hdhd3, Haloacid dehalogenase-like hydrolase domain-containing protein 3, Danio rerio

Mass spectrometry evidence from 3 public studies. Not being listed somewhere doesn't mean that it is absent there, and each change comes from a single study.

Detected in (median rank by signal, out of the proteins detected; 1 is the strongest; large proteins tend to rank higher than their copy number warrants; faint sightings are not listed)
* sperm	no. 1900 of 4700 (1 study)
* liver	no. 2600 of 5200 (1 study)
* ventricle	no. 2700 of 5000 (1 study)
* atrium	no. 3200 of 5300 (1 study)